# 5-Hydroxypicolinic acid

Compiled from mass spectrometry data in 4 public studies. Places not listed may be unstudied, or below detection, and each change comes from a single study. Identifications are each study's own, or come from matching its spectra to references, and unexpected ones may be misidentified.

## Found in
• feces (Homo sapiens); 1 study
• cecum (Mus musculus with Escherichia coli); 1 study
• cecum (Mus musculus); 1 study
• stomach contents (Mus musculus); 1 study
• proximal small intestine contents (Mus musculus); 1 study
• mid small intestine contents (Mus musculus); 1 study
• distal small intestine contents (Mus musculus); 1 study
• cecal contents (Mus musculus); 1 study
• colon contents (Mus musculus); 1 study
• feces (microbial community with Homo sapiens); 1 study

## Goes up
• amoxicillin vs vehicle, in luminal contents of the distal small intestine of C57BL/6 mice: 3.3x (n=6)